Succinate dehydrogenase [ubiquinone] flavoprotein subunit, mitochondrial (LOC100803020) in Glycine max [I1J8V9]

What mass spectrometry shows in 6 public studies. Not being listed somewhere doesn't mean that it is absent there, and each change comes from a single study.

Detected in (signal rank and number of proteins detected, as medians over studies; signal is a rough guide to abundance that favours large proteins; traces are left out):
alternative protein food — rank 400 of 4300 (1 study)
leaf — rank 670 of 7200 (1 study)
seed — rank 990 of 3500 (1 study)
tofu — rank 630 of 1300 (1 study)
miso (microbial community with Glycine max) — rank 740 of 1200 (1 study)
radicle — rank 1700 of 3100 (1 study)
root — rank 2800 of 5500 (1 study)